# Aff3 AF4/FMR2 family member 3, Mus musculus

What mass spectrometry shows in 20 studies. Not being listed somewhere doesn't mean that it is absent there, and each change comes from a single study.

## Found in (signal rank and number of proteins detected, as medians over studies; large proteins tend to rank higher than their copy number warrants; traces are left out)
Th2 cells; rank 900 of 7200 (1 study)
pancreatic epithelial cells; rank 2500 of 5400 (1 study)
B cells; rank 2900 of 7000 (2 studies, 1500 to 4400)
naive CD4+ T cells; rank 2400 of 4500 (1 study)
CD8+ T cells; rank 3700 of 7100 (3 studies, 3000 to 5500)
CD4+ T cells; rank 4000 of 7400 (3 studies, 2900 to 4400)
lymph node T cells; rank 4100 of 7000 (1 study)
Th17 cells; rank 3900 of 6000 (1 study)
lung; rank 5300 of 9700 (1 study)

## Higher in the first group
anti-IgM + anti-CD40 (40 h) vs naive — B cells purified from lymph nodes of adult C57BL/6 mice — 1.6-fold (n=3)
PD184352 (2 uM) vs no inhibitor, both GP33-stimulated for 24 h — CD8 T cells sorted from lymph nodes of P14 TCR-transgenic mice after in vitro peptide stimulation — 1.9-fold (n=3)

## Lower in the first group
Myc knockout vs control — splenic follicular B cells from mice, sorted and activated in culture with anti-IgM and IL-4 for 24 h — 1.5-fold (n=3)
LPS + IL-4 stimulation vs naive — primary B cells from mouse lymph nodes, activated in culture — 2.9-fold (n=3)
activated vs naive — primary B cells from mouse lymph nodes — 2.2-fold (n=3)
LPS and IL-4 (24 h) vs naive — CD19+ B cells sorted from lymph nodes of adult C57BL/6 mice — 1.8-fold (n=3)
TLR9 ligand added vs none, in wild-type B cells stimulated with anti-IgM and anti-CD40 — splenic CD23+ B cells from mice, purified and stimulated in vitro — 1.7-fold (n=4)
TLR9 ligand added vs none, in Rock1 knockout B cells stimulated with anti-IgM and anti-CD40 — splenic CD23+ B cells from mice, purified and stimulated in vitro — 1.7-fold (n=4)
Compound 27 Elovl1 inhibitor (5 days) vs vehicle — cytoplasmic fraction of bone marrow cells from INR leukemic mice co-cultured with bone marrow endothelial cells — 1.7-fold (n=3)
CD3/CD28 activation for 48 h vs non-stimulated, empty vector — primary CD4+ T cells from mice transduced with an empty vector — 1.9-fold (n=4)
NMDA-induced chemical LTD vs untreated — primary cortical neurons cultured from E16.5 C57BL/6 mouse embryos — 1.5-fold (n=4)

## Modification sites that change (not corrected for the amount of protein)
S273 phosphorylation (P51827): HBSS starvation (1 h) vs fed DMEM, in ULK1-re-expressing cells — ULK1/ULK2 double knockout mouse embryonic fibroblasts — 1.5-fold lower (n=5)
S782 phosphorylation (P51827): dexamethasone vs untreated, both insulin-stimulated — mouse 3T3-L1 adipocytes differentiated in culture — 1.9-fold lower (n=4)
S782 phosphorylation (P51827): dexamethasone vs untreated, both unstimulated — mouse 3T3-L1 adipocytes differentiated in culture — 2-fold lower (n=4)
S782 phosphorylation (P51827): quizartinib (1.5 h) vs untreated — mouse Ba/F3 cells expressing FLT3-ITD with the insertion in the juxtamembrane domain — 2-fold higher (n=4)
S782 phosphorylation (P51827): HBSS starvation (1 h) vs fed DMEM, in ULK1-re-expressing cells — ULK1/ULK2 double knockout mouse embryonic fibroblasts — 2.4-fold lower (n=5)